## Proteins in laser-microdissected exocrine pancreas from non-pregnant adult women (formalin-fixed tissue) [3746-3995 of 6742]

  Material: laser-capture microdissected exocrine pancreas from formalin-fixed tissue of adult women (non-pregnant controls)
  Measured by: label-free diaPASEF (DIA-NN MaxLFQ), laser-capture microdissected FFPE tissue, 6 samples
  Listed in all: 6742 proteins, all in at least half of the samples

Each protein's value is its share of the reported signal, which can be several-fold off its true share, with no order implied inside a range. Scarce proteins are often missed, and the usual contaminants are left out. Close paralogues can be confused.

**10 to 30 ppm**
symbol	protein
A1BG	Alpha-1B-glycoprotein
AACS	Acetoacetyl-CoA synthetase
ABCA8	ABC-type organic anion transporter ABCA8
ABCB8	Mitochondrial potassium channel ATP-binding subunit
ACE	Angiotensin-converting enzyme
ACSS2	Acetyl-coenzyme A synthetase, cytoplasmic
ACSS3	Acyl-CoA synthetase short-chain family member 3, mitochondrial
ADAM17	Disintegrin and metalloproteinase domain-containing protein 17
ADNP	Activity-dependent neuroprotector homeobox protein
AIDA	Axin interactor, dorsalization-associated protein
AKAP8L	A-kinase anchor protein 8-like
AKT1	RAC-alpha serine/threonine-protein kinase
AKT1S1	Proline-rich AKT1 substrate 1
ALDH1A2	Retinal dehydrogenase 2
ALKBH5	RNA demethylase ALKBH5
ANAPC1	Anaphase-promoting complex subunit 1
APOOL	MICOS complex subunit MIC27
ARHGEF18	Rho guanine nucleotide exchange factor 18
ATAD1	Outer mitochondrial transmembrane helix translocase
ATP8A1	Phospholipid-transporting ATPase IA
ATXN2	Ataxin-2
BAD	Bcl2-associated agonist of cell death
BCKDHB	2-oxoisovalerate dehydrogenase subunit beta, mitochondrial
BLOC1S4	Biogenesis of lysosome-related organelles complex 1 subunit 4
BOLA1	BolA-like protein 1
BORCS7	BLOC-1-related complex subunit 7
BYSL	Bystin
C19orf25	UPF0449 protein C19orf25
C1orf198	Uncharacterized protein C1orf198
C2CD5	C2 domain-containing protein 5
C8G	Complement component C8 gamma chain
CADPS2	Calcium-dependent secretion activator 2
CAP2	Adenylyl cyclase-associated protein 2
CAPN7	Calpain-7
CCNY	Cyclin-Y
CCNYL1	Cyclin-Y-like protein 1
CDC16	Cell division cycle protein 16 homolog
CDC23	Cell division cycle protein 23 homolog
CDC40	Pre-mRNA-processing factor 17
CDKN2AIP	CDKN2A-interacting protein
CFH	Complement factor H
CFI	Complement factor I
CGNL1	Cingulin-like protein 1
CHAD	Chondroadherin
CHN2	Beta-chimaerin
CIAO1	Probable cytosolic iron-sulfur protein assembly protein CIAO1
CIC	Protein capicua homolog
CLIP2	CAP-Gly domain-containing linker protein 2
COG3	Conserved oligomeric Golgi complex subunit 3
COPS7B	COP9 signalosome complex subunit 7b
COX7A1	Cytochrome c oxidase subunit 7A1, mitochondrial
CSRP2	Cysteine and glycine-rich protein 2
CUL4A	Cullin-4A
CWC22	Pre-mRNA-splicing factor CWC22 homolog
CXADR	Coxsackievirus and adenovirus receptor
CYBC1	Cytochrome b-245 chaperone 1
DAB2	Disabled homolog 2
DCDC2	Doublecortin domain-containing protein 2
DDC	Aromatic-L-amino-acid decarboxylase
DDX24	ATP-dependent RNA helicase DDX24
DHX38	Pre-mRNA-splicing factor ATP-dependent RNA helicase PRP16
DNAAF5	Dynein axonemal assembly factor 5
DNAJC9	DnaJ homolog subfamily C member 9
DTNB	Dystrobrevin beta
DTNBP1	Dysbindin
EEF1AKMT4	EEF1A lysine methyltransferase 4
EIF2AK3	Eukaryotic translation initiation factor 2-alpha kinase 3
EIF4E2	Eukaryotic translation initiation factor 4E type 2
ELMO2	Engulfment and cell motility protein 2
ENTPD1	Ectonucleoside triphosphate diphosphohydrolase 1
EPHB3	Ephrin type-B receptor 3
ERCC3	General transcription and DNA repair factor IIH helicase/translocase subunit XPB
FAM120B	Constitutive coactivator of peroxisome proliferator-activated receptor gamma
FCGRT	IgG receptor FcRn large subunit p51
FITM2	Acyl-coenzyme A diphosphatase FITM2
FKBP10	Peptidyl-prolyl cis-trans isomerase FKBP10
GALNT3	Polypeptide N-acetylgalactosaminyltransferase 3
GATC	Glutamyl-tRNA(Gln) amidotransferase subunit C, mitochondrial
GCLM	Glutamate--cysteine ligase regulatory subunit
GNL2	Nucleolar GTP-binding protein 2
GTF2F1	General transcription factor IIF subunit 1
GTF3C4	General transcription factor 3C polypeptide 4
GTF3C5	General transcription factor 3C polypeptide 5
HIRIP3	HIRA-interacting protein 3
HMGA1	High mobility group protein HMG-I/HMG-Y
HSD3B7	3 beta-hydroxysteroid dehydrogenase type 7
ICA1	Islet cell autoantigen 1
IFI35	Interferon-induced 35 kDa protein
IGF1R	Insulin-like growth factor 1 receptor
IMP4	U3 small nucleolar ribonucleoprotein protein IMP4
IMPACT	Protein IMPACT
INTS12	Integrator complex subunit 12
IPO8	Importin-8
IRAG2	Inositol 1,4,5-triphosphate receptor associated 2
ISCA2	Iron-sulfur cluster assembly 2 homolog, mitochondrial
ITGA2	Integrin alpha-2
KCTD21	BTB/POZ domain-containing protein KCTD21
LAMTOR2	Ragulator complex protein LAMTOR2
LARP4	La-related protein 4
LARP4B	La-related protein 4B
LARP7	La-related protein 7
LBP	Lipopolysaccharide-binding protein
LMAN2L	VIP36-like protein
LMBRD2	G-protein coupled receptor-associated protein LMBRD2
LRRC1	Leucine-rich repeat-containing protein 1
LRWD1	Leucine-rich repeat and WD repeat-containing protein 1
LYRM4	LYR motif-containing protein 4
LYSMD2	LysM and putative peptidoglycan-binding domain-containing protein 2
MAGI1	Membrane-associated guanylate kinase, WW and PDZ domain-containing protein 1
MAIP1	m-AAA protease-interacting protein 1, mitochondrial
MAN2B2	Epididymis-specific alpha-mannosidase
MANSC1	MANSC domain-containing protein 1
MAP2K4	Dual specificity mitogen-activated protein kinase kinase 4
MAP2K6	Dual specificity mitogen-activated protein kinase kinase 6
MAPRE2	Microtubule-associated protein RP/EB family member 2
MAVS	Mitochondrial antiviral-signaling protein
MCUR1	Mitochondrial calcium uniporter regulator 1
MDN1	Midasin
ME3	NADP-dependent malic enzyme, mitochondrial
MECR	Enoyl-[acyl-carrier-protein] reductase, mitochondrial
METTL16	RNA N(6)-adenosine-methyltransferase METTL16
MRC1	Macrophage mannose receptor 1
MRPL1	Large ribosomal subunit protein uL1m
MRPL24	Large ribosomal subunit protein uL24m
MRPS10	Small ribosomal subunit protein uS10m
MTUS1	Microtubule-associated tumor suppressor 1
NCCRP1	F-box only protein 50
NDUFB7	NADH dehydrogenase [ubiquinone] 1 beta subcomplex subunit 7
NEBL	Nebulette
NEXN	Nexilin
NFIA	Nuclear factor 1 A-type
NFS1	Cysteine desulfurase
NMRAL1	NmrA-like family domain-containing protein 1
NOC2L	Nucleolar complex protein 2 homolog
NOL7	U3 small nucleolar RNA-associated protein NOL7
NOP9	Nucleolar protein 9
NOSIP	Nitric oxide synthase-interacting protein
NRF1	Nuclear respiratory factor 1
NRP1	Neuropilin-1
NT5C3B	7-methylguanosine phosphate-specific 5'-nucleotidase
NUBP2	Cytosolic Fe-S cluster assembly factor NUBP2
NUBPL	Iron-sulfur cluster transfer protein NUBPL
NUP62	Nuclear pore glycoprotein p62
OCIAD2	OCIA domain-containing protein 2
OXCT1	Succinyl-CoA:3-ketoacid coenzyme A transferase 1, mitochondrial
PAFAH2	Platelet-activating factor acetylhydrolase 2, cytoplasmic
PARP9	Protein mono-ADP-ribosyltransferase PARP9
PBX1	Pre-B-cell leukemia transcription factor 1
PCIF1	mRNA (2'-O-methyladenosine-N(6)-)-methyltransferase
PCOLCE	Procollagen C-endopeptidase enhancer 1
PDE5A	cGMP-specific 3',5'-cyclic phosphodiesterase
PDGFRB	Platelet-derived growth factor receptor beta
PDZD11	PDZ domain-containing protein 11
PLEKHA5	Pleckstrin homology domain-containing family A member 5
PM20D2	Xaa-Arg dipeptidase
PNPLA6	Patatin-like phospholipase domain-containing protein 6
POLR2G	DNA-directed RNA polymerase II subunit RPB7
PPIL4	Peptidyl-prolyl cis-trans isomerase-like 4
PPIP5K2	Inositol hexakisphosphate and diphosphoinositol-pentakisphosphate kinase 2
PPM1H	Protein phosphatase 1H
PPP1R2	Protein phosphatase inhibitor 2
PPP2R2D	Serine/threonine-protein phosphatase 2A 55 kDa regulatory subunit B delta isoform
PPP2R5E	Serine/threonine-protein phosphatase 2A 56 kDa regulatory subunit epsilon isoform
PPP6R2	Serine/threonine-protein phosphatase 6 regulatory subunit 2
PRKG1	cGMP-dependent protein kinase 1
PSMD10	26S proteasome non-ATPase regulatory subunit 10
PTPRJ	Receptor-type tyrosine-protein phosphatase eta
PUS7	Pseudouridylate synthase 7 homolog
QTRT2	Queuine tRNA-ribosyltransferase accessory subunit 2
RAB4B	Ras-related protein Rab-4B
RABGAP1	Rab GTPase-activating protein 1
RABGGTB	Geranylgeranyl transferase type-2 subunit beta
RAI14	Ankycorbin
RBM12B	RNA-binding protein 12B
RBM28	RNA-binding protein 28
RBP4	Retinol-binding protein 4
RETSAT	All-trans-retinol 13,14-reductase
RFC2	Replication factor C subunit 2
RHOB	Rho-related GTP-binding protein RhoB
RNF181	E3 ubiquitin-protein ligase RNF181
RNF31	E3 ubiquitin-protein ligase RNF31
ROCK1	Rho-associated protein kinase 1
RPH3AL	Rab effector Noc2
RPP30	Ribonuclease P protein subunit p30
RPRD2	Regulation of nuclear pre-mRNA domain-containing protein 2
RRP8	Ribosomal RNA-processing protein 8
RSF1	Remodeling and spacing factor 1
RXRB	Retinoic acid receptor RXR-beta
SAMD1	Sterile alpha motif domain-containing protein 1
SCAF4	SR-related and CTD-associated factor 4
SCRN3	Secernin-3
SDF2L1	Stromal cell-derived factor 2-like protein 1
SEH1L	Nucleoporin SEH1
SEPTIN10	Septin-10
SERPINB8	Serpin B8
SETD7	Histone-lysine N-methyltransferase SETD7
SFXN4	Sideroflexin-4
SHC1	SHC-transforming protein 1
SHOC2	Leucine-rich repeat protein SHOC-2
SLC25A19	Mitochondrial thiamine pyrophosphate carrier
SLC38A10	Solute carrier family 38 member 10
SLC4A1AP	Kanadaptin
SMCHD1	Structural maintenance of chromosomes flexible hinge domain-containing protein 1
SMN1	Survival motor neuron protein
SMNDC1	Survival of motor neuron-related-splicing factor 30
SPG7	Mitochondrial inner membrane m-AAA protease component paraplegin
SST	Somatostatin
SSU72	RNA polymerase II subunit A C-terminal domain phosphatase SSU72
ST14	Suppressor of tumorigenicity 14 protein
STK38L	Serine/threonine-protein kinase 38-like
STRN	Striatin
STRN3	Striatin-3
STXBP4	Syntaxin-binding protein 4
SVIL	Supervillin
TAB1	TGF-beta-activated kinase 1 and MAP3K7-binding protein 1
TAGLN3	Transgelin-3
TAP1	Antigen peptide transporter 1
TBC1D8B	TBC1 domain family member 8B
TGFB1I1	Transforming growth factor beta-1-induced transcript 1 protein
THUMPD3	tRNA (guanine(6)-N(2))-methyltransferase THUMP3
TIMM10	Mitochondrial import inner membrane translocase subunit Tim10
TMEM115	Transmembrane protein 115
TMEM165	Putative divalent cation/proton antiporter TMEM165
TMEM19	Transmembrane protein 19
TMEM30B	Cell cycle control protein 50B
TMEM65	Transmembrane protein 65
TOMM5	Mitochondrial import receptor subunit TOM5 homolog
TOR1AIP2	Torsin-1A-interacting protein 2
TP53I11	Tumor protein p53-inducible protein 11
TRIM21	E3 ubiquitin-protein ligase TRIM21
TRIP12	E3 ubiquitin-protein ligase TRIP12
TRMT5	tRNA (guanine(37)-N(1))-methyltransferase
TRMT6	tRNA (adenine(58)-N(1))-methyltransferase non-catalytic subunit TRM6
TSR1	Pre-rRNA-processing protein TSR1 homolog
TTC9C	Tetratricopeptide repeat protein 9C
TUBGCP4	Gamma-tubulin complex component 4
UBE3A	Ubiquitin-protein ligase E3A
UBXN7	UBX domain-containing protein 7
UCKL1	Uridine-cytidine kinase-like 1
UTP20	Small subunit processome component 20 homolog
VPS39	Vam6/Vps39-like protein
VWF	von Willebrand factor
WDR7	WD repeat-containing protein 7
WIPF1	WAS/WASL-interacting protein family member 1
XPNPEP3	Xaa-Pro aminopeptidase 3
YTHDC2	3'-5' RNA helicase YTHDC2
ZC3H11A	Zinc finger CCCH domain-containing protein 11A
ZCCHC8	Zinc finger CCHC domain-containing protein 8
ZNF185	Zinc finger protein 185
ZNF24	Zinc finger protein 24